== Equus caballus Leucine zipper and CTNNBIP1 domain containing (LZIC) [A0A9L0RZ36] ==

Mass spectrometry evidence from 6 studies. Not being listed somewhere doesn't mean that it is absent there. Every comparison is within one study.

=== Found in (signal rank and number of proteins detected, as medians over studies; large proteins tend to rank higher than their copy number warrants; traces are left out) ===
endometrium  rank 760 of 2000 (1 study)
superficial digital flexor tendon  rank 1500 of 4600 (1 study)
left ventricle  rank 1400 of 3600 (2 studies, 1100 to 1700)
right atrium  rank 1600 of 3900 (2 studies, 1300 to 1900)
common digital extensor tendon  rank 1600 of 3800 (1 study)
left atrium  rank 1700 of 3800 (2 studies, 1400 to 2000)
right ventricle  rank 1800 of 4600 (1 study)
deep digital flexor tendon  rank 1700 of 3900 (1 study)
articular cartilage  rank 1700 of 3000 (1 study)
myofibroblasts  rank 2100 of 3200 (1 study)